## Dihydroxyacetone phosphate acyltransferase (GNPAT) in Felis catus [A0ABI7XL19]

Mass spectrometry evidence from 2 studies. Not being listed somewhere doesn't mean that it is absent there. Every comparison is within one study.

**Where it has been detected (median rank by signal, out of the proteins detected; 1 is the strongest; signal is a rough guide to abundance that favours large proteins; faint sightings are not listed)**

- renal cortex: no. 660 of 2600 (1 study)
- renal medulla: no. 1600 of 2400 (1 study)
- oocytes: no. 2200 of 3200 (1 study)